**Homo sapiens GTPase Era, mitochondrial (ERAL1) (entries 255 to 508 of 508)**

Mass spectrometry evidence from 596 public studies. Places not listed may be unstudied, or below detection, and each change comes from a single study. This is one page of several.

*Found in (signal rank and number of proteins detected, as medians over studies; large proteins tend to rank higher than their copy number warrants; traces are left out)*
• HLE-B3 cells  #3200 of 4600 (1 study)
• osteosarcoma cells  #3900 of 7100 (1 study)
• HUVEC  #4000 of 7500 (4 studies, 3100 to 5000)
• iPSC-derived neurons  #3900 of 6900 (3 studies, 1400 to 4300)
• MEG-01 cells  #4000 of 7300 (2 studies, 3000 to 5000)
• Mono-Mac-6 cells  #3600 of 6000 (1 study)
• THP-1 macrophages  #3500 of 5600 (3 studies, 3200 to 4400)
• Burkitt lymphoma tumor  #3300 of 4900 (1 study)
• induced hepatocytes  #3600 of 5900 (1 study)
• OCI-AML3 cells  #3700 of 6000 (1 study)
• iPSC-derived endothelial cells  #3900 of 6700 (1 study)
• iPSC-derived macrophages  #4500 of 9100 (1 study)
• AC16 cells  #3800 of 6500 (2 studies)
• NCI-H292 cells  #3700 of 6000 (1 study)
• brain endothelial cells  #4400 of 8500 (1 study)
• A-498 cells  #4100 of 7400 (1 study)
• MDA-MB-468 cells  #3900 of 6700 (3 studies, 2400 to 4100)
• EOL-1 cells  #3700 of 5900 (1 study)
• PL-21 cells  #3600 of 5700 (1 study)
• HFFF2 cells (Homo sapiens with Human betaherpesvirus 5)  #4000 of 6800 (1 study)
• hTERT RPE-1 cells  #4300 of 7800 (2 studies, 4000 to 4600)
• Ewing sarcoma xenograft tumors (Homo sapiens with Mus musculus)  #3600 of 5600 (1 study)
• NB4 cells  #3800 of 6000 (1 study)
• kidney endothelial cells  #4500 of 8500 (1 study)
• cancer-associated fibroblasts  #3900 of 6400 (1 study)
• valve interstitial cells  #4300 of 7600 (1 study)
• aortic endothelial cells  #4600 of 8600 (1 study)
• LP-1 cells  #4500 of 8100 (1 study)
• Hs 578T cells  #3700 of 5500 (1 study)
• OV81.2 cells  #4200 of 7200 (1 study)
• TIG-3 cells  #4100 of 6700 (1 study)
• SET-2 cells  #3900 of 5900 (1 study)
• bone marrow mesenchymal stem cells  #4200 of 7100 (1 study)
• EGI-1 cells  #3900 of 5800 (1 study)
• lung endothelial cells  #4700 of 8500 (1 study)
• SaOS-2 cells  #4300 of 7000 (1 study)
• induced neurons  #4800 of 8700 (2 studies, 3900 to 5700)
• foreskin fibroblasts  #4900 of 9000 (1 study)
• COR-L24 cells  #4800 of 8500 (1 study)
• RC-K8 cells  #4600 of 7800 (1 study)
• ME-1 cells  #3900 of 5800 (1 study)
• THP-1 macrophages (Homo sapiens with Vaccinia virus)  #4400 of 7200 (1 study)
• differentiated neural progenitor cells  #4000 of 5900 (1 study)
• iPSC-derived myoblasts  #4000 of 5700 (1 study)
• Ishikawa cells  #4300 of 6800 (1 study)
• ML-2 cells  #4000 of 5800 (1 study)
• cholangiocytes  #4600 of 7500 (1 study)
• OVCAR-8 cells  #4300 of 6600 (1 study)
• U-937 cells  #4000 of 5800 (3 studies, 2800 to 4400)
• BJ-5ta cells  #4300 of 6400 (1 study)
• HMy2.C1R cells  #4700 of 7700 (1 study)
• Ewing sarcoma cells  #4600 of 7300 (1 study)
• OCI-AML2 cells  #4200 of 6100 (1 study)
• KM12SM cells  #4400 of 6700 (1 study)
• microglia  #4700 of 7200 (1 study)
• A549-hACE2 cells  #4500 of 6700 (1 study)
• colorectal tumor  #5500 of 10000 (1 study)
• colon goblet cells  #4500 of 6800 (1 study)
• blood outgrowth endothelial cells  #5100 of 8300 (1 study)
• kidney  #4400 of 6400 (1 study)
• cardiac endothelial cells  #5100 of 8400 (1 study)
• A549-hACE2 cells (Homo sapiens with Severe acute respiratory syndrome coronavirus 2)  #4600 of 6700 (1 study)
• colon organoids  #4800 of 7500 (1 study)
• endothelial colony forming cells  #5200 of 8300 (1 study)
• placenta barrier model  #4900 of 7200 (1 study)
• IMR-90 cells  #5000 of 7500 (1 study)
• iPSC-derived dopaminergic neurons  #5500 of 8800 (1 study)
• medulloblastoma  #5300 of 8200 (1 study)
• HFFF-TERT fibroblasts (Homo sapiens with human cytomegalovirus)  #5000 of 7300 (1 study)
• melanoma  #5000 of 7300 (1 study)
• ovarian tumor  #5300 of 8100 (2 studies, 5000 to 5700)
• medulloblastoma tumor  #5400 of 8300 (1 study)
• kidney tubular epithelial cells  #5800 of 9200 (1 study)
• leukemic stem/progenitor cells  #5400 of 7800 (1 study)
• prefrontal cortex  #5600 of 8500 (1 study)
• lung  #5700 of 8800 (1 study)
• liver endothelial cells  #5600 of 8400 (1 study)

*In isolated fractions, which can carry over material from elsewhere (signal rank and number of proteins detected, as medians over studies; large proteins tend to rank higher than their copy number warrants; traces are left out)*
• HEK293T cells, mitoribosomes  #140 of 580 (1 study)
• K562 cells, mitochondria soluble fraction  #360 of 2200 (1 study)
• K562 cells, mitochondria  #480 of 3100 (1 study)
• HCT116 cells, mitochondria  #290 of 1000 (1 study)
• RPE1 cells, chromatin  #810 of 4600 (1 study)
• HEK293T cells, mitochondria  #650 of 2700 (2 studies, 510 to 790)
• HAP1 cells, mitochondria  #710 of 2700 (1 study)
• HEK293 cells, mitochondria  #740 of 2800 (7 studies, 230 to 1900)
• SH-SY5Y cells, mitochondria  #790 of 3000 (1 study)
• HEK293F cells, microsomes  #910 of 3500 (1 study)
• PC-3 cells, membranes  #1100 of 4600 (1 study)
• U2OS cells, mitochondrial membranes  #1000 of 3600 (1 study)
• U2OS cells, mitochondria-enriched membranes  #1000 of 3900 (1 study)
• fibroblasts, organelles  #1500 of 6700 (1 study)
• fibroblasts, organelles (Homo sapiens with Murine respirovirus)  #1700 of 6700 (1 study)
• glioblastoma cells, mitochondria-associated membranes  #2000 of 7500 (1 study)

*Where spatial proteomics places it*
• mitochondrion  U2OS cells, Flp-In 293 cells, MRC-5 cells, fibroblasts, HEK293 cells, SGBS adipocytes, THP-1 cells, iNeurons, CFBE41o- cells, A549 cells

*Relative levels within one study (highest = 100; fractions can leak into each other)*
• biliary tract cancer cell lines 100, endometrium cancer cell lines 82, esophagus cancer cell lines 77, prostate cancer cell lines 74, down to haematopoietic and lymphoid cancer cell lines 31
• SK-BR-3 cells 100, HCC1937 cells 67, HCC1954 cells 60, LCC2 cells 55, down to BT-549 cells 39
• HCC1419 cells 100, T47D cells 86, CAL-51 cells 70, MDA-MB-157 cells 66, down to HCC1143 cells 49
• RS4;11 cells 100, Kasumi-1 cells 87, SD-1 cells 78, SKM-1 cells 77, down to UT-7 cells 25
• SK-MEL-3 cells 100, SH-4 cells 99, SK-MEL-1 cells 96, G-361 cells 90, down to RPMI-7951 cells 25
• SU.86.86 cells 100, KYSE-270 cells 73, TT cells 42, COR-L24 cells 29
• HepG2 cells 100, HuH-1 cells 95, HuH-6 cells 91, PH5CH hepatocytes 82, down to SNU-182 cells 35
• K562 cells 100, SK-MEL-2 cells 67, NCI-H1975 cells 63, A431 cells 57, down to NCI-H2030 cells 29
• MIA PaCa-2 cells 100, AsPC-1 cells 65, HPAC cells 60, Panc 10.05 cells 60, down to SW1990 cells 41
• PH5CM-LTb1 cells 100, HepG2 cells 91, HuH-1 cells 86, Huh-6 cells 82, down to SNU-182 cells 32
• NIH:OVCAR-3 cells 100, OVSAHO cells 80, ES-2 cells 79, IGROV1 cells 69, down to KURAMOCHI cells 31
• NOMO-1 cells 100, K562 cells 85, MOLM-16 cells 41
• fractions of MDA-MB-231 cells: motile vesicles 100, blebbisomes 42, large extracellular vesicles 34, small extracellular vesicles 3

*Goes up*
• EBV infection (2 days) vs uninfected — primary B cells isolated from human peripheral blood and cultured — 2.7× (n=3)
• EBV infection (4 days) vs uninfected — primary B cells isolated from human peripheral blood and cultured — 3.5× (n=3)
• EBV infection (7 days) vs uninfected — primary B cells isolated from human peripheral blood and cultured — 2.8× (n=3)
• EBV infection (14 days) vs uninfected — primary B cells isolated from human peripheral blood and cultured — 2× (n=3)
• EBV infection (28 days) vs uninfected — primary B cells isolated from human peripheral blood and cultured — 1.7× (n=3)
• colon tumour vs non-tumour mucosa — extracellular vesicles isolated from the interstitium of human colon tissue — 2.5× (n=10)
• rosiglitazone vs solvent control — adipocytes differentiated in culture from stromal vascular fraction cells of human subcutaneous adipose tissue — quantified only in rosiglitazone (n=7)
• alternative oxidase expression vs none, in COX6B1 knockout cells — human HEK293 cells — 2.4× (n=3, technical repeats)
• AOX expression in COX6B1 knockout vs COX6B1 knockout — human HEK293 cells — 2.8× (n=3)
• MG132 vs DMSO in cysteine-free medium — human HEK293T cells — 1.6× (n=4)
• HCMV infection (48 h) vs mock, in wild-type cells — human HFF-1 foreskin fibroblasts — 1.7× (n=4)
• narciclasine (24 h) vs DMSO — human HMC3 microglial cells — 1.6× (n=3)
• Torin2 (24 h) vs DMSO — human HMC3 microglial cells — 1.7× (n=3)
• iPSC 201B7 vs parental dermal fibroblasts — human induced pluripotent stem cells 201B7 vs human dermal fibroblasts HDF1388 in culture — 1.9× (n=3)
• lesional vs non-lesional skin of psoriasis patients — laser-microdissected inner epidermis (excluding stratum corneum) of human skin biopsies — 1.6× (n=8)
• day 17 of differentiation vs day 0 iPSCs — human Ff-I01 iPSCs differentiated into hepatocyte-like cells in 2D culture — 1.4× (n=2)
• 48 h after enzymatic dissociation vs undissociated monolayer — human induced pluripotent stem cell-derived retinal pigment epithelium monolayers — 1.6× (n=3)
• enlarged cells vs contact-inhibited cells, both in palbociclib for 6 days — human RPE1 cells arrested in G1 with palbociclib — 1.5× (n=3)
• H2O2 (60 min) vs untreated — chromatin fraction of human U2OS cells — 1.5× (n=4)
• etoposide-resistant WERI-ETOR vs parental WERI-RB1 — human WERI-RB1 retinoblastoma cells — 1.6× (n=5)

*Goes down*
• PeS-9 (4 µM, 48 h) vs DMSO vehicle — human 22Rv1 prostate cancer cells — 2.7× (n=3)
• osteogenic induction for 14 days vs growth medium (day 0), mock control cells — human ASC/TERT1 adipose-derived mesenchymal stem cells carrying an empty vector — 1.6× (n=3)
• 100 µM paraquat (24 h) vs untreated — primary human brain microvascular endothelial cells expanded in culture — 3.3× (n=3)
• IMT1 (24 h) vs untreated — cultured human cancer cells — 2.9× (n=5)
• IMT1 (48 h) vs untreated — cultured human cancer cells — 2.1× (n=5)
• differentiated cells vs stem cells — differentiated epithelial cells of human colon organoids grown in vitro vs stem cells of human colon organoids grown in vitro — 1.7× (n=3)
• cysteine vs untreated — human cultured cells — 3× (n=3)
• 14 days of differentiation (PBS) vs undifferentiated — human neural stem cells differentiated in culture for 14 days vs human neural stem cells in culture — 1.9× (n=3)
• GC7 vs untreated — human DU145 prostate cancer cells — quantified only in DU145 control (n=3)
• embryoid body differentiation vs undifferentiated stem cells — embryoid bodies differentiated from human H9 embryonic stem cells vs human H9 embryonic stem cells — 1.4× (n=3)
• embryoid body differentiation vs undifferentiated stem cells — embryoid bodies differentiated from human HS980 embryonic stem cells vs human HS980 embryonic stem cells — 1.5× (n=3)
• late basophilic stage vs proerythroblast/early basophilic stage — FACS-sorted erythroid cells from in vitro differentiation of human CD34+ hematopoietic stem and progenitor cells — 1.8× (n=4)
• polychromatophilic stage vs late basophilic stage — FACS-sorted erythroid cells from in vitro differentiation of human CD34+ hematopoietic stem and progenitor cells — 3.5× (n=4)
• 40 µM berberine vs DMSO control — human HCT116 colon cancer cells — quantified only in control (n=3, technical repeats)
• FLAG-UPF3A overexpression vs wild type — human HEK293 cells — 1.8× (n=4)
• ATP5MG-tFT expression vs no fusion protein — human HEK293 Flp-In T-REx cells — 1.5× (n=4)
• GTPBP8 knockout vs wild type — mitochondria isolated from human HEK293 cells — 1.6× (n=3)
• MFN2 knockout vs wild type — human HEK293 cells — 1.7× (n=5)
• COX6B1 knockout vs wild type — human HEK293 cells — 5.7× (n=3)
• ATP5F1B knockout vs wild type — human HEK293 cells — 3.2× (n=3)
• SDHA knockout vs control — human HEK293 cells — 2× (n=3)
• chronic heat stress 39 °C for 4 days vs 37 °C, wild type — human HEK293T cells — 1.6× (n=3)
• chronic heat stress 39 °C for 1 day vs 37 °C, Hsp90α knockout — human HEK293T cells — 3.5× (n=3)
• chronic heat stress 39 °C for 4 days vs 37 °C, Hsp90α knockout — human HEK293T cells — 2.9× (n=3)
• chronic heat stress 39 °C for 1 day vs 37 °C, Hsp90β knockout — human HEK293T cells — 3× (n=3)
• chronic heat stress 39 °C for 4 days vs 37 °C, Hsp90β knockout — human HEK293T cells — 2.8× (n=3)
• DMAC1 knockout vs wild type — human HEK293T cells — 1.6× (n=3)
• 14 days on 2D polystyrene vs day 0 — CD34-positive hematopoietic stem cells from mobilized peripheral blood of healthy donors, expanded in vitro — 2.1× (n=4)
• 14 days on 3D PDMS scaffolds vs day 0 — CD34-positive hematopoietic stem cells from mobilized peripheral blood of healthy donors, expanded in vitro — 2.1× (n=4)
• MVA infection (18 h) vs mock-infected — human HFFF-TERT telomerase-immortalised foreskin fibroblasts — 1.6× (n=2)
• MVA infection with cytosine arabinoside (18 h) vs mock-infected — human HFFF-TERT telomerase-immortalised foreskin fibroblasts — 1.6× (n=2)
• miR-940 overexpression vs control pre-miR transfection — human HT-1080 fibrosarcoma cells — 3× (n=4)
• elesclomol with CuCl2 vs vehicle (DMSO) — human HT-1080 fibrosarcoma cells — 1.4× (n=3)
• ionizing radiation-induced senescence vs proliferating cells — human hTERT RPE-1 retinal pigment epithelial cells — 2.2× (n=4)
• 10 mM FAC with copper vs untreated — human Huh7 hepatoma cells — 1.5× (n=4)
• serum starvation (0.01% FBS, 1 day) vs complete medium — proliferative early-passage human IMR90 lung fibroblasts — 2× (n=3)
• hydrogen peroxide (2 h, lysed 24 h later) vs untreated — proliferative early-passage human IMR90 lung fibroblasts — 2.3× (n=3)
• induced hepatocytes vs iPSCs, both control — induced hepatocytes differentiated from human iPSCs in culture vs human induced pluripotent stem cells — 1.6× (n=5)
• Ngn2-induced neurons (18 days) vs hiPSCs — human hiPSC-derived Ngn2-induced neurons vs human hiPSCs — 3.7× (n=2)
• day 2 vs day 0 of neuronal differentiation — H9 human embryonic stem cells differentiating into induced neurons by NGN2 induction — 1.4× (n=2)
• day 4 vs day 0 of neuronal differentiation — H9 human embryonic stem cells differentiating into induced neurons by NGN2 induction — 1.9× (n=2)
• day 6 vs day 0 of neuronal differentiation — H9 human embryonic stem cells differentiating into induced neurons by NGN2 induction — 2.5× (n=2)
• day 8 vs day 0 of neuronal differentiation — H9 human embryonic stem cells differentiating into induced neurons by NGN2 induction — 3.1× (n=2); this study has 2 more such comparisons
• 9 days of differentiation vs undifferentiated iPSCs — human iPSC-derived NGN2-induced glial-free excitatory neurons (igNeurons) differentiated from iPSCs — 7.1× (n=3)
• day 7 of neuronal induction vs undifferentiated iPSCs — human iPSC-derived cells carrying doxycycline-inducible NGN2, cultured feeder-free — 3.3× (n=3)
• day 14 of neuronal induction vs undifferentiated iPSCs — human iPSC-derived cells carrying doxycycline-inducible NGN2, cultured feeder-free — 2.8× (n=3)
• day 17 of differentiation vs day 0 — human induced pluripotent stem cells differentiated into keratinocytes in culture — 1.8× (n=5)
• LPS (24 h) vs unstimulated — human iPSC-derived macrophages (KOLF2 line) differentiated in culture — 2.4× (n=3)
• day 3 of neuronal differentiation vs undifferentiated iPSCs — human KOLF2.1J iPSCs differentiated into neurons in culture — 1.6× (n=5)
• day 7 of neuronal differentiation vs undifferentiated iPSCs — human KOLF2.1J iPSCs differentiated into neurons in culture — 2.1× (n=5)
• day 10 of neuronal differentiation vs undifferentiated iPSCs — human KOLF2.1J iPSCs differentiated into neurons in culture — 2× (n=5)
• day 14 of neuronal differentiation vs undifferentiated iPSCs — human KOLF2.1J iPSCs differentiated into neurons in culture — 2.4× (n=5)
• day 21 of neuronal differentiation vs undifferentiated iPSCs — human KOLF2.1J iPSCs differentiated into neurons in culture — 1.8× (n=5)
• day 3 vs day 0 of doxycycline-induced NGN3 differentiation — human NGN3-inducible iPSC-derived neurons (NGN3m line) differentiated in culture — 1.7× (n=3)
• heat shock (1 h recovery) vs mock shock — NP-40-soluble proteins of human K562 cells — 1.4× (n=3)
• heat shock (2 h recovery) vs mock shock — NP-40-soluble proteins of human K562 cells — 1.5× (n=3)
• MYLIP knockdown vs non-targeting control — lysosomes isolated by Lyso-IP from human K562 CRISPRi cells (total lysosomal extract) — 1.3× (n=3)
• 10 nM R1881 vs ethanol vehicle — human LNCaP cells grown in charcoal-stripped serum medium — 1.7× (n=3)
• GC7 vs untreated — human LNCaP prostate cancer cells — 4.7× (n=3)
• day 15 of differentiation vs day 0, wild type — human LUHMES cells differentiated towards neurons in culture — 8.2× (n=3)
• TGF-β1 (10 days) vs untreated — human MCF10A cells — 1.3× (n=2)
• STARD7 shRNA knockdown vs control shRNA — human MCF7 breast cancer cells — 1.9× (n=3)
• long-term estrogen-deprived (LTED) vs parental, both serum-starved and unstimulated — human MCF7 breast cancer cells — 2.6× (n=3)
• long-term estrogen-deprived (LTED) cells in their own estrogen-free medium vs parental cells in normal medium — human MCF7 breast cancer cells — 2.2× (n=3)
• long-term estrogen deprivation vs parental regular medium — human MCF7 breast cancer cells — 2× (n=3)
• palbociclib (7 days) vs DMSO, in serum-containing medium — human MDA-MB-231 breast cancer cells — 1.9× (n=2)
• palbociclib (7 days) vs DMSO, serum-free medium for the last 24 h — human MDA-MB-231 breast cancer cells — 1.8× (n=3)
• TR-57 (150 nM, 48 h) vs DMSO vehicle — human MDA-MB-231 triple-negative breast cancer cells — quantified only in DMSO control (n=11)
• 100 nM crenolanib vs DMSO control — human MOLM-14 acute myeloid leukemia cells — 1.4× (n=3)
• crenolanib plus HPI-1 combination vs DMSO control — human MOLM-14 acute myeloid leukemia cells — 1.3× (n=3)
• IFN-γ (48 h) vs no IFN-γ, both with negative control siRNA — human NCI-H1944 lung adenocarcinoma cells — 1.3× (n=3)
• IFN-γ (48 h) vs no IFN-γ, both with PTP4A1 siRNA — human NCI-H1944 lung adenocarcinoma cells — 1.3× (n=3)
• BCL2 inhibitor (72 h) vs DMSO — human high-grade serous ovarian cancer cells — 1.6× (n=3)
• 500 nM brequinar (7 days) vs DMSO — human PaTu-8902 pancreatic cancer cells — 1.4× (n=3)
• 5 uM brequinar (7 days) vs DMSO — human PaTu-8902 pancreatic cancer cells — 2.2× (n=3)
• compound T (48 h) vs DMSO — human PC3 cells — 2.3× (n=3)
• day 3 vs day 0 of neuronal induction, 2D culture — human ReNcell neural stem cells differentiated into neurons — 2.2× (n=2)
• day 8 vs day 0 of neuronal induction, 2D culture — human ReNcell neural stem cells differentiated into neurons — 2.9× (n=2)
• day 18 vs day 0 of neuronal induction, 2D culture — human ReNcell neural stem cells differentiated into neurons — 1.9× (n=2)
• day 3 vs day 0 of neuronal induction, 3D culture — human ReNcell neural stem cells differentiated into neurons — 1.9× (n=2); this study has 2 more such comparisons
• palbociclib 6 days vs 2 days — human RPE1 cells arrested in G1 with palbociclib — 1.4× (n=3)
• 10 µM TBBPA vs DMSO (8 days) — in vitro differentiated human SGBS adipocytes — 2.9× (n=4)
• differentiated vs undifferentiated, wild type — human SH-SY5Y neuroblastoma cells — 2.1× (n=3)
• differentiation for 10 days vs undifferentiated, wild type — human SH-SY5Y neuroblastoma cells — 2× (n=3)
• 10-fold excess cysteine vs complete medium (24 h) — human SKBR3 cells — 2.3× (n=3)
• hypoxia vs normoxia, both at pH 7.4 — human SW1222 colorectal cancer cells — 2.2× (n=3)
• hypoxia vs normoxia, both at pH 6.4 — human SW1222 colorectal cancer cells — 1.5× (n=3)
• DON vs untreated — human U1 promonocytic cells latently infected with HIV-1 — 1.4× (n=3)
• DON plus prostratin vs untreated — human U1 promonocytic cells latently infected with HIV-1 — 1.4× (n=3)
• temozolomide for 6 days vs untreated — human U251 glioblastoma cells under continuous temozolomide treatment — 1.5× (n=5)
• EL133 vs DMSO — human U2OS cells — 1.9× (n=4)
• Bardoxolone vs DMSO — human U2OS cells — 1.6× (n=4)
• DON vs untreated — human U937 promonocytic cells — 1.6× (n=3)
• DON plus prostratin vs untreated — human U937 promonocytic cells — 1.5× (n=3)

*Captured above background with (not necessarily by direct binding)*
• anti-PP4C vs IgG, control shRNA — immunoprecipitates from human 59M ovarian cancer cells — quantified only in ctrl PP4C IP (n=3)
• 3xFLAG-AMBRA1 pull-down vs 3xFLAG alone — anti-FLAG pull-downs from human BT-12 atypical teratoid rhabdoid tumor cells — quantified only in BT12 AMBRA1 (n=5)
• GFP-ERCC1 R156W pull-down vs GFP alone, untreated — anti-GFP pull-downs from human ERCC1-deficient cells expressing GFP constructs — 2.7× (n=4)
• GFP-ERCC1 R156W pull-down vs GFP alone, after UV — anti-GFP pull-downs from human ERCC1-deficient cells expressing GFP constructs — 2.5× (n=4)
• PIH1D1 BioID vs EGFP BioID, starvation — streptavidin pull-downs of BioID-labelled proteins from human Flp-In T-REx 293 cells — quantified only in PIH1D1 starved (n=3)
• FLAG-MAPK1 pull-down vs empty vector pull-down — anti-FLAG pull-downs from human HCT116 colon cancer cells — 2× (n=6)
• TOM20-miniTurbo BioID vs CPT1A-miniTurbo BioID control — streptavidin pull-downs of biotinylated proteins from human HCT116 cells expressing endogenous miniTurbo fusions — 2.9× (n=2)
• PTBP1 decoy oligonucleotide pull-down vs scrambled oligonucleotide pull-down — biotinylated RNA oligonucleotide pull-downs from nuclear extract of human HEK293 cells — 5.4× (n=3)
• UV crosslinked vs non-crosslinked — poly(A) RNA-bound proteins from mitochondria isolated from 4-thiouridine-labelled human HEK293e cells — 5.4× (n=6)
• P44L HA-N-MYC pull-down vs control pull-down — anti-HA pull-downs from human HEK293 cells — quantified only in P44L N-MYC (n=2)
• SH-SZT2 pull-down (starved) vs SH-GFP pull-down — anti-Strep pull-downs from human HEK293 Flp-In T-REx cells inducibly expressing SH-tagged bait — quantified only in SZT2 starved (n=6)
• wild-type GATAD1 pull-down vs non-induced control — anti-FLAG pull-downs from human Flp-In T-REx HEK-293 cells expressing BirA-FLAG-GATAD1 — 2.2× (n=3)
• SLC12A6 pull-down vs GFP-SH control pull-down — Strep-Tactin pull-downs from human HEK293 cells with doxycycline-induced tagged protein expression — 3.9× (n=2)
• MTS-APEX2 labelling pull-down vs negative control — streptavidin pull-downs of biotin-labelled proteins from human HEK293 cells expressing mitochondrial matrix-targeted APEX2 — quantified only in MTS-APEX2 (n=3)
• H1.2 pull-down vs empty beads — Strep-Tactin pull-downs from human HEK293T cell lysate — 22× (n=3)
• FLAG-TTC30B pull-down vs untagged Cas9 control pull-down — anti-FLAG pull-downs from human HEK293T cells — 2.2× (n=6)
• FLAG-TTC30B pull-down vs untagged control — anti-FLAG pull-downs from human HEK293T cells, serum starved for 16 h — 2.2× (n=6)
• GFP-ZNF574 pull-down vs GFP alone — anti-GFP pull-downs from human HEK293T cells — quantified only in ZNF574-GFP (n=3)
• NUDT5-3xFlag pull-down vs untagged control pull-down — anti-FLAG pull-downs from human HEK293T cells — 2.2× (n=3, technical repeats)
• POU5F1B-HA pull-down vs GFP control — anti-HA pull-downs from human HT29 colorectal cancer cells with doxycycline-induced transgene — 2.2× (n=3)
• HA-tagged IGF2BP2 pull-down vs empty-vector control pull-down, Zika virus-infected — anti-HA pull-downs from human Huh7.5 hepatoma cells — 12× (n=5)
• StcE E447D pull-down vs unenriched lysate — StcE E447D mucin pull-downs from human SK-BR-3 breast cancer cell lysate vs human SK-BR-3 breast cancer cell lysate — 17× (n=3)
• GFP-VPS4a pull-down vs GFP control pull-down — anti-GFP pull-downs from human U2OS cells — 3.2× (n=3)

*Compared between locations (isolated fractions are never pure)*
• foreskin fibroblasts vs H9 embryonic stem cells — Homo sapiens — 1.7× lower (n=3)
• foreskin fibroblasts vs HS980 embryonic stem cells — Homo sapiens — 1.5× lower (n=3)
• HCT116 vs HCT15 cells, both with BSA vehicle — Homo sapiens — 1.9× higher (n=6)
• KURAMOCHI vs OVSAHO cells — Homo sapiens — 2.5× lower (n=6)
• KURAMOCHI vs NIHOVCAR3 cells — Homo sapiens — 3.2× lower (n=6)
• MoVes vs small EVs — extracellular vesicles from human MDA-MB-231 breast cancer cells — 26× higher (n=3)
• nucleus vs whole cell input — human neural stem cells — 1.7× lower (n=4)
• nucleus vs cytosol — human neural stem cells — 1.8× lower (n=4)
• SCC-25 cells vs HSC-6 cells — Homo sapiens — 2.4× lower (n=3)

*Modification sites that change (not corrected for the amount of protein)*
• S173 phosphorylation (O75616): kinase-dead DYRK1A(K188R)-SFB vs wild-type DYRK1A-SFB overexpression — human RPE-1 retinal pigment epithelial cells — 1.6× higher (n=4)